# Equus caballus ADP-ribosylserine hydrolase (ADPRS)

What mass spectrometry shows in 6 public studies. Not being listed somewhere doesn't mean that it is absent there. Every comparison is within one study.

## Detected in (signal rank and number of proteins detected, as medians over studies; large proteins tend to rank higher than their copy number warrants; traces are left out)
- left ventricle; rank 730 of 2700 (1 study)
- left atrium; rank 750 of 2800 (2 studies, 550 to 950)
- right atrium; rank 960 of 3000 (1 study)
- myofibroblasts; rank 1200 of 3200 (1 study)
- deep digital flexor tendon; rank 1400 of 3900 (1 study)
- superficial digital flexor tendon; rank 1600 of 4600 (1 study)
- common digital extensor tendon; rank 1500 of 3800 (1 study)
- articular cartilage; rank 1300 of 3000 (1 study)
- endometrium; rank 1200 of 2000 (1 study)